Lipids of the hippocampus in sedentary male F344 rats

This sample is hippocampus from young adult male Fischer 344 rats that were sedentary controls in an eight-week study of endurance treadmill training. To match the handling of trained animals, the controls spent 15 minutes a day, five days a week, in a treadmill lane that did not move. Lipids were extracted from powdered tissue and analyzed by reversed-phase liquid chromatography–mass spectrometry with positive ionization.

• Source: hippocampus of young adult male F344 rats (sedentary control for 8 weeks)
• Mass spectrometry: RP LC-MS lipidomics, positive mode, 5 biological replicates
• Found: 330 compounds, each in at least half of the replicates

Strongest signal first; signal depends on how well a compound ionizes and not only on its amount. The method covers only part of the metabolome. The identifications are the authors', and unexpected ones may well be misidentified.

rank,compound
1,PC 36:1
2,PC 34:1
3,PC 32:0
4,PC 38:4
5,SM 38:0;O2
6,PC 38:6
7,PE O-16:1/22:6
8,PE 18:0_20:4
9,PE 40:6
10,PC 34:0
11,PE O-18:1/22:6
12,PC O-34:1
13,PC 40:6
14,PC 36:2
15,PE 38:6
16,SM 42:2;O2
17,HexCer 42:1;O3
18,PC 38:5
19,PE O-18:2/18:1
20,PC 34:2
21,PC 32:1
22,PS 40:6
23,HexCer 18:1;O2/24:1
24,PE O-18:1/20:4
25,SM 36:1;O2
26,PE O-18:1/22:4
27,PE O-16:1/18:1 or PE O-18:2/16:0
28,PE 36:1
29,PE O-18:2/22:6
30,PC 40:4
31,HexCer 18:1;O2/24:1(OH)
32,PE O-16:1/22:4
33,PE 16:0_20:4
34,Glycerophosphocholine
35,PC 31:1
36,PE 34:1
37,SM 36:2;O2
38,PC 38:1
39,PC 35:1
40,PE 18:0_22:4
41,PE 18:1_20:4
42,HexCer 18:1;O2/23:0(OH)
43,PC 36:3
44,PE O-16:1/20:4
45,PC 40:7
46,PC 42:2
47,PC O-34:2
48,PC O-36:2
49,HexCer 18:1;O2/22:0;O
50,PC 42:1
51,PC 30:0
52,PC 40:1
53,Carnitine
54,PC O-32:1
55,PE 18:0_18:2
56,CAR 2:0
57,PC O-36:1
58,PC 33:1
59,PE O-18:2/20:1
60,LPC 16:0
61,SM 38:1;O2
62,SM 42:1;O2
63,SM 34:1;O2
64,PE 40:7
65,PE O-18:1/20:1
66,PC 41:1
67,HexCer 42:3;O2
68,PE O-18:2/20:4 or PE O-16:1/22:5
69,PC O-36:5
70,PC O-32:0
71,PE O-18:1/22:5
72,PC O-36:4
73,PC 31:0
74,DG 18:0_20:4
75,PE 40:5
76,PC 33:0
77,PC 40:2
78,PC 38:3
79,PC 40:5
80,PC 37:4
81,SM 40:1;O2
82,HexCer 38:1;O2
83,HexCer 36:1;O2
84,PI 18:0_20:4
85,Cer 18:1;O2/18:0
86,HexCer 18:1;O2/22:0
87,LPC 18:0
88,PC 38:2
89,PS 40:4
90,PC O-34:0
91,SM 36:0;O2
92,PE O-38:4
93,PS 18:0_20:4
94,HexCer 41:2;O3
95,HexCer 43:1;O2
96,PC 37:1
97,SM 41:1;O2
98,PC 41:2
99,PE 38:5
100,PC 39:1
101,SM 43:2;O2
102,HexCer 42:1;O2
103,PE O-38:6
104,PC O-38:2
105,HexCer 40:2;O3
106,HexCer 18:1;O2/25:1;O
107,PE O-34:1
108,LPC 18:1
109,PS 36:2
110,PE O-16:1_20:3
111,CAR 16:0
112,HexCer 40:2;O2
113,SM 41:2;O2
114,HexCer 44:1;O3
115,PE O-40:4
116,PC O-38:3
117,Coenzyme Q9
118,PC 36:0
119,PC O-38:4
120,SM 42:3;O2
121,HexCer 41:2;O2
122,SM 35:1;O2
123,PC 39:6
124,SM 40:2;O2
125,CAR 18:1
126,PE O-18:2/22:1
127,HexCer 44:2;O3
128,PE 18:0_20:3
129,CoQ9H2
130,PC 35:2
131,Ubiquinol Q10
132,Adenosine
133,PC O-40:7
134,PC 37:5
135,PC O-38:5
136,PC 44:4
137,HexCer 44:1;O2
138,Cer 18:1;O2/24:1
139,DG 35:4
140,DG 16:0_18:0
141,PS 38:5
142,DG 16:0_20:4
143,PC 43:1
144,PE 44:10
145,Coenzyme Q10
146,HexCer 38:1;O3
147,PC 44:2
148,HexCer 42:2;O2
149,PC 41:3
150,PE O-18:1/18:1
151,SulfoHexCer 18:1;O2/24:1
152,Cer 36:2;O2
153,SM 38:0;O3
154,PG 36:4
155,PC 42:7
156,PS 36:1
157,SM 38:2;O2
158,SM 40:0;O3
159,PC 44:5
160,PE O-18:2/22:5
161,PC 43:2
162,PI 16:0_20:4
163,PC 35:0
164,PC 42:8
165,PC 36:4
166,PS 40:5
167,DG 16:0_18:1
168,PC 37:2
169,PE O-17:1/20:4
170,CAR 18:0
171,Cer 42:2;O2
172,PE O-18:2/24:4
173,LPC 20:4
174,PA 18:0_20:4
175,CAR 14:0
176,PC 36:5
177,PC 42:4
178,DG 18:0_18:1
179,PC O-40:6
180,PE 34:2
181,PC 39:5
182,SM 39:1;O2
183,TG 16:0_18:1_22:6
184,PS 44:10
185,CAR 16:1
186,HexCer 36:2;O2
187,TG 16:0_16:0_22:6
188,PC 43:4
189,SM 43:1;O2
190,PG 18:0_20:4
191,PC 39:4
192,PC 40:8
193,PE O-18:1/22:1
194,PA 34:1
195,PC 44:10
196,PE 36:3
197,PE 20:4_22:4
198,HexCer 43:2;O2
199,PE O-37:2
200,DG 16:0_16:0
201,PC 42:3
202,SM 34:0;O2
203,LPE 18:0
204,PC 44:12
205,PC 42:5
206,CAR 3:0
207,PC 42:6
208,SM 41:0;O2
209,HexCer 38:2;O2
210,PE O-16:1/16:0
211,PC 44:8
212,HexCer 42:2;O3
213,PE O-18:1_20:1
214,Cer 42:3;O2
215,Hex2Cer 42:2;O2
216,PI 18:1_20:4
217,PC O-30:0
218,DG 18:0_22:6
219,TG 18:0_18:0_20:4
220,TG 54:4
221,PC 35:4
222,PE O-18:1/24:5
223,PE 18:2_20:4
224,Cer 41:2;O2
225,SM 37:1;O2
226,Cer 18:1;O2/24:0
227,LPE O-18:2
228,Cer 42:1;O2
229,LPC 24:0
230,HexCer 18:1;O2/24:0;O
231,PC 34:3
232,LPC 22:6
233,PC O-36:0
234,Cer 40:2;O2
235,PE O-35:3
236,PC O-33:0
237,CAR 20:4
238,TG 16:0_18:0_22:6
239,PE 44:12
240,HexCer 34:1;O2
241,DG 18:1_20:4
242,PE 20:4_22:6
243,PC 38:7
244,CAR 14:1
245,TG 58:10
246,Cer 42:2;O3
247,TG 52:4
248,CAR 21:2
249,PE 36:5
250,PC 34:4
251,PC 42:9
252,DG 40:4
253,TG 18:0_20:4_22:6
254,SM 32:1;O2
255,NAE 22:0
256,Hex2Cer 42:1;O2
257,PC O-40:4
258,PE 18:2_22:6
259,SM 44:1;O2
260,PS 40:7
261,DG 16:0_22:4
262,PC 37:3
263,CAR 12:0
264,LPE 18:1
265,LPC 20:1
266,LPE 16:0
267,CE 20:4
268,SM 34:2;O2
269,PC 32:2
270,SM 42:0;O2
271,TG 58:8
272,HexCer 42:0;O3
273,NAE 15:0
274,SM 38:4;O2
275,PE O-34:2
276,Cer 43:2;O2
277,LPC 22:0
278,SM 44:3;O2
279,TG 16:0_18:2_22:6
280,PC 41:6
281,PS 38:3
282,NAE 18:0
283,PE O-18:2_20:3
284,NAE 17:0
285,LPC 24:1
286,CAR 18:2
287,PC O-36:3
288,Cer 18:1;O2/23:0
289,CAR 20:1
290,PC O-38:7
291,HexCer 40:1;O3
292,PI 18:0_22:6
293,PC 37:6
294,LPC 23:0
295,PC 36:6
296,LPC 22:4
297,LPC 26:0
298,PC 28:0
299,DG 18:1_22:6
300,PC O-42:3
301,PC 41:7
302,TG 18:0_18:1_22:6
303,Cer 18:2;O2/23:0
304,TG 18:0_18:0_22:6
305,Cer 18:1;O2/25:0
306,LPC 20:0
307,Cer 18:1;O2/26:1
308,LPC 17:0
309,LPC 16:1
310,PC O-38:6
311,TG 58:1
312,LPC 22:1
313,SM 35:2;O2
314,PC 35:3
315,CAR 17:1
316,PC O-42:6
317,PG 16:0_22:6
318,PC O-40:3
319,TG 18:1_18:1_18:1
320,PC 46:7
321,Arginine
322,PC 33:3
323,HexCer 43:1;O3
324,HexCer 18:0;O3/24:0;O
325,CE 22:6
326,PS 18:0_22:6
327,TG 57:1
328,PE O-36:4
329,CAR 18:1;O
330,SM 38:3;O2

Common membrane phosphatidylcholines such as PC 36:1 and PC 34:1 rank highest, while polyunsaturated species such as PC 38:6, PE 40:6 and the plasmalogen PE O-16:1/22:6 point to the docosahexaenoic acid enrichment of brain membranes. Several very-long-chain hexosylceramides, which are major lipids of myelin, rank above all the ceramides.